# Plasmodium falciparum PF3D7_0114100 (Pfmc-2TM Maurer's cleft two transmembrane protein)

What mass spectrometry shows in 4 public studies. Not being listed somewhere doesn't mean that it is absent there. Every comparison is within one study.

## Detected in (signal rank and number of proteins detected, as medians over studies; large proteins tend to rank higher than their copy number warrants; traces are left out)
cultured cells  #520 of 3800 (2 studies, 510 to 530)
asexual blood stage (Plasmodium falciparum with Homo sapiens)  #750 of 5900 (1 study)
gametocytes  #1600 of 4700 (1 study)
cultured cells (Plasmodium falciparum with Homo sapiens)  #1700 of 2500 (1 study)

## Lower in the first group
DPL deletion vs wild type, day 6 — Plasmodium falciparum IGP2 gametocytes in cultured human red blood cells — 4x (n=4)
DPL deletion vs wild type, day 9 — Plasmodium falciparum IGP2 gametocytes in cultured human red blood cells — 3.9x (n=4)
DPL deletion vs wild type, day 12 — Plasmodium falciparum IGP2 gametocytes in cultured human red blood cells — 3.8x (n=4)